**atpA ATP synthase subunit alpha, Bacteroides thetaiotaomicron**

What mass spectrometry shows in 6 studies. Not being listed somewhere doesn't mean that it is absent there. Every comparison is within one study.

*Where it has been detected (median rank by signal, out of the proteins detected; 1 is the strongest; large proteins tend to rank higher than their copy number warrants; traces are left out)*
cultured cells [#320 of 1900 (4 studies, 170 to 440)]
cultured cells (Bacteroides thetaiotaomicron with Agathobacter rectalis) [#430 of 2000 (1 study)]

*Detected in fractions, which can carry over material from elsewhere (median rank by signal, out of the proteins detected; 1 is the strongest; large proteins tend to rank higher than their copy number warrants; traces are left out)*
cultured cells, membranes [#590 of 3200 (1 study)]

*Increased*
glucose-6-phosphate dehydrogenase (BT1221) deletion vs wild type [outer membrane vesicles from cultures of Bacteroides thetaiotaomicron VPI-5482]: quantified only in G6PDH deletion (n=5)
ppGpp0 in rokA deletion vs rokA deletion alone [whole cells of Bacteroides thetaiotaomicron VPI-5482]: 1.6-fold (n=5)
rokA deletion in ppGpp0 background vs ppGpp0 alone [whole cells of Bacteroides thetaiotaomicron VPI-5482]: 1.7-fold (n=6)

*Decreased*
egg-white protein vs glucose as sole carbon source [Bacteroides thetaiotaomicron VPI-5482 cultures in minimal medium]: 1.5-fold (n=3)
egg-white protein vs yeast protein as sole carbon source [Bacteroides thetaiotaomicron VPI-5482 cultures in minimal medium]: 1.5-fold (n=4)